Probable rRNA-processing protein EBP2 homolog (C18A3.3) in Caenorhabditis elegans

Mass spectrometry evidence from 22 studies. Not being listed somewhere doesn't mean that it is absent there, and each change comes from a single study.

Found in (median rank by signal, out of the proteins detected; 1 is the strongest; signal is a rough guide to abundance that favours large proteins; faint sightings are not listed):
- gonad [no. 380 of 2500 (1 study)]
- young adult [no. 690 of 5200 (2 studies, 630 to 750)]
- whole animal [no. 950 of 5000 (3 studies, 780 to 1100)]
- adult worm [no. 610 of 1900 (1 study)]
- L4 larva [no. 1500 of 6000 (1 study)]
- whole body [no. 1400 of 5200 (6 studies, 1100 to 2200)]
- whole organism [no. 1300 of 4500 (5 studies, 850 to 1600)]
- larva [no. 1600 of 3300 (1 study)]

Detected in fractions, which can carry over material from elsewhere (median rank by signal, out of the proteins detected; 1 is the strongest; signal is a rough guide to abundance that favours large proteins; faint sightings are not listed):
- L4 larva, mitochondria [no. 990 of 5900 (1 study)]
- whole animal, polysomes [no. 760 of 2900 (1 study)]

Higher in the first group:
- adult day 10 vs adult day 5 — single whole adult Caenorhabditis elegans worms — 1.5× (n=10)
- added Sip1 vs no added chaperone — soluble fraction of lysate from non-synchronized hsp-17 deletion Caenorhabditis elegans heated at 37 °C — 1.7× (n=4)
- ncl-1 RNAi vs control RNAi at adult day 6 — whole adult Caenorhabditis elegans worms fed E. coli HT115 — 2.6× (n=5)
- ncl-1 RNAi vs control RNAi at adult day 12 — whole adult Caenorhabditis elegans worms fed E. coli HT115 — 3.4× (n=5)

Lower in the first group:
- adult day 5 vs adult day 1 — single whole adult Caenorhabditis elegans worms — 1.6× (n=11)
- day 5 vs day 1 of adulthood, wild type — whole adult C. elegans worms — 2.5× (n=4)
- daf-2(e1370) vs wild type, both at day 15 of adulthood — whole adult C. elegans worms — 2.3× (n=4)
- adult day 12 vs adult day 2, both control RNAi — whole adult Caenorhabditis elegans worms fed E. coli HT115 — 3× (n=5)

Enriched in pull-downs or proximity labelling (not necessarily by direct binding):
- DAF-16::TurboID pull-down vs control line pull-down, wild-type background — streptavidin pull-downs of biotinylated proteins from whole Caenorhabditis elegans animals — quantified only in DAF-16 wild type (n=3)
- DAF-16::TurboID pull-down in daf-2(e1370) vs control line pull-down — streptavidin pull-downs of biotinylated proteins from whole Caenorhabditis elegans animals — quantified only in DAF-16 daf-2 (n=3)

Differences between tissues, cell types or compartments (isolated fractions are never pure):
- gonad vs intestine, single-worm tissue — Caenorhabditis elegans — 17× higher (n=6)
- gonad vs intestine, tissue pooled from five worms — Caenorhabditis elegans — 3× higher (n=4)
- gonad vs intestine — Caenorhabditis elegans — 20× higher (n=3)